IGKV1D-8 (Immunoglobulin kappa variable 1D-8), Homo sapiens [A0A087WSZ0]

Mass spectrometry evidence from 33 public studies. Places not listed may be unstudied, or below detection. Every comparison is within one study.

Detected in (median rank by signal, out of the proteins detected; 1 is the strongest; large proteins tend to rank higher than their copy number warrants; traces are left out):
- blood plasma | #200 of 370 (17 studies, middle half 160 to 270)
- surgical drain fluid | #480 of 1700 (1 study)
- blood serum | #230 of 380 (8 studies, middle half 210 to 260)
- amniotic fluid | #640 of 1800 (1 study)
- drain fluid | #610 of 1500 (1 study)
- cerebrospinal fluid | #590 of 1300 (3 studies, 460 to 1100)
- urine | #1100 of 2000 (1 study)
- bronchoalveolar lavage fluid | #1100 of 1800 (1 study)
- aortic valve | #2300 of 3800 (1 study)

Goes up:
- blood plasma of infants; biliary atresia vs healthy controls: 1.8-fold (n=9)

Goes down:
- postoperative abdominal drain fluid from patients after pancreatic surgery; postoperative leakage vs no leakage, day 3 after surgery: 1.8-fold (n=14)

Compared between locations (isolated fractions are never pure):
- Homo sapiens blood plasma; extracellular vesicles vs neat plasma: 3.1-fold higher (n=2, technical repeats)